## Os06g0106800 protein (Os06g0106800) in Oryza sativa

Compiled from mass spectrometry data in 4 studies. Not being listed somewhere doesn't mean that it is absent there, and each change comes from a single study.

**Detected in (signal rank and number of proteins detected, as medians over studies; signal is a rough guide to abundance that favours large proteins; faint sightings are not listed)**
leaf | rank 1700 of 7500 (3 studies, 1200 to 2400)
seedling | rank 1900 of 4200 (1 study)

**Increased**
150 mM NaCl (12 h) vs untreated, in leaves of two-week-old hydroponically grown rice plants: 2× (n=3)

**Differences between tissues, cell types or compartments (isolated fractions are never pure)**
seed vs leaf, in Oryza sativa: 12× lower (n=3)